Glutamate synthase (aspB1), Clostridioides difficile [Q18C58]

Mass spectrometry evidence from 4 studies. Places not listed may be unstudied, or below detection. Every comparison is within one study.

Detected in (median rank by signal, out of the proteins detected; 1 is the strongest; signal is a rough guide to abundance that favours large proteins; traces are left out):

- cultured cells (Clostridioides difficile with Agathobacter rectalis) [rank 110 of 1700 (1 study)]
- cultured cells [rank 170 of 1600 (3 studies, 66 to 200)]

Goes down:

- spores of Clostridioides difficile 630 vs vegetative cells of Clostridioides difficile 630 grown in culture | spores vs vegetative cells | 5.2× (n=3)